PDE7B (3',5'-cyclic-AMP phosphodiesterase 7B) in Homo sapiens [Q9NP56]

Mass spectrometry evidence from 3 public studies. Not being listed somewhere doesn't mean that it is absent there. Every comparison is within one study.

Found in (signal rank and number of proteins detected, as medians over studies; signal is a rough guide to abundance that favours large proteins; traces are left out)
- cerebral organoids: #5200 of 7800 (1 study)

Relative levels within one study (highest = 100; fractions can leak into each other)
- TMD5 cells 100, MOLT-13 cells 31, COG-LL-332h cells 26, 380 cells 24, down to COG-LL-319h cells 18

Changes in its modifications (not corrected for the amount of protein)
- S45 phosphorylation (Q9NP56): differentiated adipocytes (solvent) vs preadipocytes — differentiated human SGBS adipocytes at day 12 vs human SGBS preadipocytes — 4.5× lower (n=4)